**Pseudomonas putida Transporter, NCS1 nucleoside transporter family (PP_4035) [Q88FQ2]**

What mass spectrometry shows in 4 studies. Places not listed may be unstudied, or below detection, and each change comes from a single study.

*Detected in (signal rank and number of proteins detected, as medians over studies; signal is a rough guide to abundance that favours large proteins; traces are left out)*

- cultured cells [#1000 of 1900 (3 studies, 760 to 1100)]

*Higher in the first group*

- fleQ deletion vs parent strain — engineered Pseudomonas putida KT2440 strain 2162 cells — 4.1-fold (n=4)
- gacA deletion vs parent strain — engineered Pseudomonas putida KT2440 strain 2162 cells — 4.9-fold (n=4)
- acetate vs glucose as carbon source — Pseudomonas putida KT2440 wild-type strain cultures — 7.4-fold (n=3)

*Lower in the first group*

- 48 h vs 8 h in deepwell plates — Pseudomonas putida KT2440 engineered strain 2595 — 2.4-fold (n=3)